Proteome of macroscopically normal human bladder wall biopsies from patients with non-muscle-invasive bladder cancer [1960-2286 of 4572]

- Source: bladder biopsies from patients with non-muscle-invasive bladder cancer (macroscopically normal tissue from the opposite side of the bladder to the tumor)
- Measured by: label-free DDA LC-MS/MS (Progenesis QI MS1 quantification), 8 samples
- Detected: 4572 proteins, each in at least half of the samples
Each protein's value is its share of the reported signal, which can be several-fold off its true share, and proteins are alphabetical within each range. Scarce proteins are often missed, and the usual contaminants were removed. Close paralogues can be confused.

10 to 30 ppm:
ATP-binding cassette sub-family F member 1 (ABCF1); Abl interactor 1 (ABI1); Complex I assembly factor ACAD9, mitochondrial (ACAD9); Apoptotic chromatin condensation inducer in the nucleus (ACIN1); Acyl-coenzyme A thioesterase 9, mitochondrial (ACOT9); Fatty acid CoA ligase Acsl3 (ACSL3); Adenosine kinase (ADK); ADP-ribosylhydrolase ARH3 (ADPRS); Proteasomal ubiquitin receptor ADRM1 (ADRM1); Adenylosuccinate synthetase isozyme 2 (ADSS2); Arf-GAP domain and FG repeat-containing protein 1 (AGFG1); Acylglycerol kinase, mitochondrial (AGK); Axin interactor, dorsalization-associated protein (AIDA); Allograft inflammatory factor 1 (AIF1); Retinal dehydrogenase 2 (ALDH1A2); Annexin A10 (ANXA10).
AP-1 complex subunit gamma-1 (AP1G1); AP-3 complex subunit beta-1 (AP3B1); AP-3 complex subunit delta-1 (AP3D1); AP-3 complex subunit mu-1 (AP3M1); AP-3 complex subunit sigma-1 (AP3S1); Apolipoprotein M (APOM); Armadillo repeat-containing protein 1 (ARMC1); ATPase family AAA domain-containing protein 3A (ATAD3A); V-type proton ATPase subunit E 1 (ATP6V1E1); Ataxin-10 (ATXN10); BPTF-associated chromatin complex component 1 (BACC1); 2-oxoisovalerate dehydrogenase subunit alpha, mitochondrial (BCKDHA); D-beta-hydroxybutyrate dehydrogenase, mitochondrial (BDH1); S-methylmethionine--homocysteine S-methyltransferase BHMT2 (BHMT2); Bleomycin hydrolase (BLMH); Bactericidal permeability-increasing protein (BPI).
Protein BRICK1 (BRK1); BRO1 domain-containing protein BROX (BROX); Transcription factor BTF3 homolog 4 (BTF3L4); UPF0696 protein C11orf68 (C11orf68); Complement component C6 (C6); Carbonic anhydrase 12 (CA12); Calcium-binding protein 39 (CAB39); Voltage-dependent calcium channel subunit alpha-2/delta-1 (CACNA2D1); Cathelicidin antimicrobial peptide (CAMP); Calpain-5 (CAPN5); Histone-arginine methyltransferase CARM1 (CARM1); Cysteine--tRNA ligase, cytoplasmic (CARS1); PAT complex subunit CCDC47 (CCDC47); Coiled-coil domain-containing protein 6 (CCDC6); Scavenger receptor cysteine-rich type 1 protein M160 (CD163L1); CDP-diacylglycerol--inositol 3-phosphatidyltransferase (CDIPT).
Centrin-2 (CETN2); Cingulin (CGN); Charged multivesicular body protein 6 (CHMP6); Chromatin target of PRMT1 protein (CHTOP); Clathrin interactor 1 (CLINT1); Carboxymethylenebutenolidase homolog (CMBL); Collagen alpha-1(VIII) chain (COL8A1); Coatomer subunit gamma-2 (COPG2); Cytochrome c oxidase subunit 7A2-like, mitochondrial (COX7A2L); Cold shock domain-containing protein E1 (CSDE1); Tyrosine-protein kinase CSK (CSK); Casein kinase II subunit alpha' (CSNK2A2); C-terminal-binding protein 2 (CTBP2); CTP synthase 1 (CTPS1); Procathepsin L (CTSL); Cullin-3 (CUL3).
Coxsackievirus and adenovirus receptor (CXADR); NADH-cytochrome b5 reductase 2 (CYB5R2); Cytochrome b-245 light chain (CYBA); Lipoamide acyltransferase component of branched-chain alpha-keto acid dehydrogenase complex, mitochondrial (DBT); DDB1- and CUL4-associated factor 7 (DCAF7); Dynactin subunit 4 (DCTN4); DDRGK domain-containing protein 1 (DDRGK1); ATP-dependent RNA helicase DHX29 (DHX29); DnaJ homolog subfamily A member 3, mitochondrial (DNAJA3); DnaJ homolog subfamily C member 11 (DNAJC11); Protein Dr1 (DR1); Desmoglein-2 (DSG2); Cytoplasmic dynein 1 light intermediate chain 1 (DYNC1LI1); Early endosome antigen 1 (EEA1); Elongation factor 1-alpha 2 (EEF1A2); Pro-epidermal growth factor (EGF).
ETS homologous factor (EHF); Eukaryotic translation initiation factor 4B (EIF4B); Eukaryotic translation initiation factor 5B (EIF5B); Protein 4.1 (EPB41); Band 4.1-like protein 3 (EPB41L3); Exocyst complex component 1 (EXOC1); Junctional adhesion molecule A (F11R); Coagulation factor IX (F9); Fatty acid-binding protein, heart (FABP3); Constitutive coactivator of PPAR-gamma-like protein 1 (FAM120A); Protein FAM3C (FAM3C); Protein FAM47E (FAM47E/ABCA5); FERM, ARHGEF and pleckstrin domain-containing protein 1 (FARP1); Phenylalanine--tRNA ligase alpha subunit (FARSA); Filamin-binding LIM protein 1 (FBLIM1); IgGFc-binding protein (FCGBP).
NADPH:adrenodoxin oxidoreductase, mitochondrial (FDXR); Four and a half LIM domains protein 3 (FHL3); FK506-binding protein 15 (FKBP15/CSMD2); Ketosamine-3-kinase (FN3KRP); Formin-binding protein 1 (FNBP1); Galactokinase (GALK1); Guanine deaminase (GDA); Glutamine--fructose-6-phosphate aminotransferase [isomerizing] 1 (GFPT1); Growth hormone-inducible transmembrane protein (GHITM); Glycolipid transfer protein (GLTP); Cytokine-like nuclear factor N-PAC (GLYR1); Mannose-1-phosphate guanylyltransferase catalytic subunit beta (GMPPB); GMP reductase 2 (GMPR2); Guanine nucleotide-binding protein subunit beta-4 (GNB4); Guanine nucleotide-binding protein-like 1 (GNL1); Glypican-4 (GPC4).
COP9 signalosome complex subunit 1 (GPS1); Phospholipid hydroperoxide glutathione peroxidase GPX4 (GPX4); G-rich sequence factor 1 (GRSF1); Glutathione S-transferase Mu 5 (GSTM5); Glutathione S-transferase theta-2 (GSTT2); GDH/6PGL endoplasmic bifunctional protein (H6PD); Hydroxyacylglutathione hydrolase, mitochondrial (HAGH); Histone deacetylase 2 (HDAC2); High mobility group protein B3 (HMGB3); HCLS1-binding protein 3 (HS1BP3); Heat shock 70 kDa protein 12A (HSPA12A); Isocitrate dehydrogenase [NAD] subunit beta, mitochondrial (IDH3B); Immunoglobulin heavy constant delta (IGHD); Protein Red (IK/FAT3); Ras GTPase-activating-like protein IQGAP2 (IQGAP2); Integrin alpha-M (ITGAM).
Inositol 1,4,5-trisphosphate-gated calcium channel ITPR1 (ITPR1); Junctophilin-2 (JPH2); ER lumen protein-retaining receptor 1 (KDELR1); 3-ketodihydrosphingosine reductase (KDSR); Kinesin light chain 1 (KLC1); Plasma kallikrein (KLKB1); GTPase KRas (KRAS); Kynureninase (KYNU); Laminin subunit alpha-2 (LAMA2); Lysosome-associated membrane glycoprotein 2 (LAMP2); Ragulator complex protein LAMTOR2 (LAMTOR2); Lipopolysaccharide-binding protein (LBP); Delta(14)-sterol reductase LBR (LBR); Galectin-9B (LGALS9B); Lysophospholipid acyltransferase 5 (LPCAT3); U6 snRNA-associated Sm-like protein LSm3 (LSM3).
U6 snRNA-associated Sm-like protein LSm4 (LSM4); Luc7-like protein 3 (LUC7L3); MAM domain-containing protein 2 (MAMDC2); Methionine aminopeptidase 1 (METAP1); Microfibrillar-associated protein 2 (MFAP2); Microfibrillar-associated protein 5 (MFAP5); Lactadherin (MFGE8); [F-actin]-monooxygenase MICAL1 (MICAL1); 72 kDa type IV collagenase (MMP2); Matrix metalloproteinase-9 (MMP9); RNA-binding protein Musashi homolog 2 (MSI2); Methionine-R-sulfoxide reductase B3 (MSRB3); NADH-ubiquinone oxidoreductase chain 1 (MT-ND1); NADH-ubiquinone oxidoreductase chain 5 (MT-ND5); Metaxin-1 (MTX1); Metaxin-2 (MTX2).
c-Myc-binding protein (MYCBP); Unconventional myosin-If (MYO1F); NAD kinase 2, mitochondrial (NADK2); Gamma-soluble NSF attachment protein (NAPG); ATP-dependent (S)-NAD(P)H-hydrate dehydratase (NAXD); NBAS subunit of NRZ tethering complex (NBAS); Neutrophil cytosol factor 2 (NCF2); BOS complex subunit NCLN (NCLN); Nicastrin (NCSTN); NADH dehydrogenase [ubiquinone] 1 alpha subcomplex subunit 11 (NDUFA11); NADH dehydrogenase [ubiquinone] 1 alpha subcomplex subunit 12 (NDUFA12); NADH dehydrogenase [ubiquinone] 1 alpha subcomplex subunit 6 (NDUFA6); NADH dehydrogenase [ubiquinone] 1 alpha subcomplex assembly factor 4 (NDUFAF4); NADH dehydrogenase [ubiquinone] 1 beta subcomplex subunit 10 (NDUFB10); NADH dehydrogenase [ubiquinone] 1 beta subcomplex subunit 9 (NDUFB9); NADH dehydrogenase [ubiquinone] iron-sulfur protein 4, mitochondrial (NDUFS4).
NADH dehydrogenase [ubiquinone] iron-sulfur protein 5 (NDUFS5); Nectin-1 (NECTIN1); NIF3-like protein 1 (NIF3L1); Nucleoside diphosphate kinase 3 (NME3); BOS complex subunit NOMO1 (NOMO1); Probable aminopeptidase NPEPL1 (NPEPL1); Cytosolic Fe-S cluster assembly factor NUBP2 (NUBP2); NudC domain-containing protein 2 (NUDCD2); Cleavage and polyadenylation specificity factor subunit 5 (NUDT21); Nuclear pore complex protein Nup133 (NUP133); 2'-5'-oligoadenylate synthase 3 (OAS3); Oxysterol-binding protein 1 (OSBP); Prolyl 4-hydroxylase subunit alpha-1 (P4HA1); Protein kinase C and casein kinase substrate in neurons protein 3 (PACSIN3); Polyadenylate-binding protein-interacting protein 1 (PAIP1); Propionyl-CoA carboxylase alpha chain, mitochondrial (PCCA).
Phosphoenolpyruvate carboxykinase [GTP], mitochondrial (PCK2); Programmed cell death protein 5 (PDCD5); Pyruvate dehydrogenase phosphatase regulatory subunit, mitochondrial (PDPR); PDZ domain-containing protein 11 (PDZD11); Phosphoribosylformylglycinamidine synthase (PFAS); Prefoldin subunit 4 (PFDN4); Peptidoglycan recognition protein 1 (PGLYRP1); Phosphoacetylglucosamine mutase (PGM3); Phytanoyl-CoA dioxygenase domain-containing protein 1 (PHYHD1); GPI-anchor transamidase (PIGK); Putative PIP5K1A and PSMD4-like protein (PIPSL); Plakophilin-3 (PKP3); 5'-3' exonuclease PLD3 (PLD3); Pleckstrin (PLEK); Pleckstrin homology domain-containing family O member 2 (PLEKHO2); Plasmalemma vesicle-associated protein (PLVAP).
Phosphomevalonate kinase (PMVK); Pyridoxine-5'-phosphate oxidase (PNPO); DNA-directed RNA polymerase II subunit RPB2 (POLR2B); Serum paraoxonase/arylesterase 2 (PON2); Protein phosphatase 1F (PPM1F); Protein phosphatase 1G (PPM1G); Protein phosphatase methylesterase 1 (PPME1); Protein phosphatase 1 regulatory subunit 14B (PPP1R14B); Serine/threonine-protein phosphatase 2A 56 kDa regulatory subunit delta isoform (PPP2R5D); Polyglutamine-binding protein 1 (PQBP1); PRA1 family protein 2 (PRAF2); 5'-AMP-activated protein kinase catalytic subunit alpha-1 (PRKAA1); Protein arginine N-methyltransferase 5 (PRMT5); Endothelial protein C receptor (PROCR); Pre-mRNA-processing factor 40 homolog A (PRPF40A); PC4 and SFRS1-interacting protein (PSIP1).
Proteasome subunit beta type-5 (PSMB5); 26S proteasome non-ATPase regulatory subunit 6 (PSMD6); Phosphatidylserine synthase 1 (PTDSS1); Pseudouridine-5'-phosphatase (PUDP); Pumilio homolog 1 (PUM1/CHD6); Transcriptional regulator protein Pur-beta (PURB); Peroxidasin homolog (PXDN); Ras-related protein Rab-25 (RAB25); Ras-related protein Rab-3D (RAB3D); Ras-related protein Rab-8A (RAB8A); Rab GTPase-activating protein 1-like (RABGAP1L); DNA repair protein RAD50 (RAD50); mRNA export factor RAE1 (RAE1); E3 SUMO-protein ligase RanBP2 (RANBP2); Ran GTPase-activating protein 1 (RANGAP1); Rap1 GTPase-GDP dissociation stimulator 1 (RAP1GDS1).
Ras-related protein Rap-2b (RAP2B); Serine hydrolase RBBP9 (RBBP9); RNA-binding protein with multiple splicing (RBPMS); 2-iminobutanoate/2-iminopropanoate deaminase (RIDA); Large ribosomal subunit protein eL42 (RPL36A); Regulation of nuclear pre-mRNA domain-containing protein 1B (RPRD1B); Ribosomal protein S6 kinase alpha-2 (RPS6KA2/MAST3); RUN and FYVE domain-containing protein 1 (RUFY1); Protein S100-A12 (S100A12); Sec1 family domain-containing protein 1 (SCFD1); Sterol carrier protein 2 (SCP2); Retinoid-inducible serine carboxypeptidase (SCPEP1); Syntenin-1 (SDCBP); Stromal cell-derived factor 2-like protein 1 (SDF2L1); Protein transport protein Sec23B (SEC23B); Protein sel-1 homolog 1 (SEL1L).
Semaphorin-4B (SEMA4B); Serpin B9 (SERPINB9); Splicing factor 3A subunit 3 (SF3A3); Epsilon-sarcoglycan (SGCE); Small glutamine-rich tetratricopeptide repeat-containing protein alpha (SGTA); SH3 domain-binding protein 1 (SH3BP1); Sigma non-opioid intracellular receptor 1 (SIGMAR1); NAD-dependent protein deacylase sirtuin-5, mitochondrial (SIRT5); Urea transporter 1 (SLC14A1); Neutral amino acid transporter B(0) (SLC1A5); Survival of motor neuron-related-splicing factor 30 (SMNDC1); Clathrin coat assembly protein AP180 (SNAP91); U1 small nuclear ribonucleoprotein A (SNRPA); Nuclear autoantigen Sp-100 (SP100); C-Jun-amino-terminal kinase-interacting protein 4 (SPAG9); Signal peptidase complex subunit 1 (SPCS1).
SPRY domain-containing protein 4 (SPRYD4); Signal recognition particle 14 kDa protein (SRP14); Signal recognition particle subunit SRP72 (SRP72); Signal recognition particle receptor subunit beta (SRPRB); Serine/arginine-rich splicing factor 5 (SRSF5); Signal transducing adapter molecule 1 (STAM); Signal transducer and activator of transcription 5B (STAT5B); Metalloreductase STEAP4 (STEAP4); Stromal interaction molecule 1 (STIM1); Serine/threonine-protein kinase 24 (STK24); Syntaxin-12 (STX12); Syntaxin-4 (STX4); Syntaxin-binding protein 2 (STXBP2); Inactive C-alpha-formylglycine-generating enzyme 2 (SUMF2); Switch-associated protein 70 (SWAP70); Synaptojanin-2-binding protein (SYNJ2BP).
TBC1 domain family member 2A (TBC1D2); F-box-like/WD repeat-containing protein TBL1XR1 (TBL1XR1); Thyroid hormone receptor-associated protein 3 (THRAP3); Cytotoxic granule associated RNA binding protein TIA1 (TIA1); Mitochondrial import inner membrane translocase subunit Tim13 (TIMM13); TIP41-like protein (TIPRL); Transmembrane 9 superfamily member 2 (TM9SF2); Transmembrane 9 superfamily member 3 (TM9SF3); Transmembrane emp24 domain-containing protein 5 (TMED5); Sigma intracellular receptor 2 (TMEM97); Tumor necrosis factor alpha-induced protein 2 (TNFAIP2); Tumor necrosis factor alpha-induced protein 8 (TNFAIP8); Transportin-2 (TNPO2); Target of Myb1 membrane trafficking protein (TOM1); TOM1-like protein 2 (TOM1L2); Mitochondrial import receptor subunit TOM22 homolog (TOMM22).
Tubulin polymerization-promoting protein (TPPP); TRIO and F-actin-binding protein (TRIOBP); Elongation factor Ts, mitochondrial (TSFM); Thioredoxin domain-containing protein 12 (TXNDC12); Ubiquitin-like modifier-activating enzyme 6 (UBA6); Ubiquitin-like modifier-activating enzyme 7 (UBA7); Ubiquitin-associated protein 2-like (UBAP2L); Ubiquitin carboxyl-terminal hydrolase isozyme L5 (UCHL5); Ubiquitin-fold modifier-conjugating enzyme 1 (UFC1); UDP-glucuronosyltransferase 1A6 (UGT1A6); Regulator of nonsense transcripts 1 (UPF1/DNA2); Uroplakin-1a (UPK1A); Uroplakin-3a (UPK3A); Putative cytochrome b-c1 complex subunit Rieske-like protein 1 (UQCRFS1P1); Protein VAC14 homolog (VAC14); Vacuolar protein sorting-associated protein 28 homolog (VPS28).
Vacuolar protein sorting-associated protein 45 (VPS45); Vacuolar protein sorting-associated protein 4A (VPS4A); Protein Wnt-2b (WNT2B); Xaa-Pro aminopeptidase 1 (XPNPEP1); Exportin-5 (XPO5); Exportin-7 (XPO7); BUB3-interacting and GLEBS motif-containing protein ZNF207 (ZNF207).